Title: Putative pyridine nucleotide-disulphide oxidoreductase (PA14_46620) in Pseudomonas aeruginosa [A0A0H2Z7H2]

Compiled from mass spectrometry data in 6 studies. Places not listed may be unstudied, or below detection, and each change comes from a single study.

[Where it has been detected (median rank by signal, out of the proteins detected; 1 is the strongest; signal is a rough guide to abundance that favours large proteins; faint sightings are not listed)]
- pellicle biofilm; #950 of 1800 (1 study)
- cultured cells; #1500 of 2700 (5 studies, 1000 to 1800)

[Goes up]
- Pseudomonas aeruginosa PA14 liquid cultures | 3 h vs 1 h of growth | 1.8-fold (n=4)
- Pseudomonas aeruginosa PA14 liquid cultures | 6 h vs 1 h of growth | 2.5-fold (n=4)

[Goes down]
- Pseudomonas aeruginosa UCBPP-PA14 cells in MOPS minimal medium | nutrient-replete growth vs 48 h nitrogen starvation | 2.8-fold (n=4)